Caenorhabditis elegans nep-1 (Neprilysin-1) [Q18673]

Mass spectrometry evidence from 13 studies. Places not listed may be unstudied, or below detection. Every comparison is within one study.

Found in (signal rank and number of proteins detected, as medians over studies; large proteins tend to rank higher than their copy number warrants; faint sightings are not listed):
- embryo  rank 690 of 1900 (1 study)
- larva  rank 1100 of 3300 (1 study)
- young adult  rank 1400 of 4900 (1 study)
- dauer larva  rank 1200 of 3100 (1 study)
- whole body  rank 2400 of 5800 (2 studies, 1500 to 3300)
- whole organism  rank 2500 of 5300 (1 study)
- whole animal  rank 2700 of 5200 (2 studies, 2200 to 3200)
- L4 larva  rank 3200 of 6000 (1 study)

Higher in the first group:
- whole Caenorhabditis elegans worms | ufd-3 mutant vs wild type | 2x (n=3)
- whole adult C. elegans worms | day 5 vs day 1 of adulthood, wild type | 2.3x (n=4)
- whole adult C. elegans worms | day 15 vs day 1 of adulthood, wild type | 2x (n=4)
- whole adult Caenorhabditis elegans worms fed E. coli HT115 | ncl-1 RNAi vs control RNAi at adult day 2 | 1.8x (n=5)
- whole adult Caenorhabditis elegans worms fed E. coli HT115 | adult day 12 vs adult day 2, both control RNAi | 3.3x (n=5)
- whole 4-day-old adult Caenorhabditis elegans EG1285 unc-47p::GFP GABAergic reporter worms | 200 µg/mL silica nanoparticles vs water mock control | 2x (n=6)
- whole wild-type Caenorhabditis elegans worms grown on E. coli | metformin (100 mM) vs untreated, in wild-type worms | 1.7x (n=3)

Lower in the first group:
- young adult Caenorhabditis elegans worms | vhl-1(ok161) mutant vs wild type | 2.5x (n=3)
- 1-day-old adult Caenorhabditis elegans wild-type worms | cisplatin (300 ug/ml, 6 h) vs untreated | 2.1x (n=4)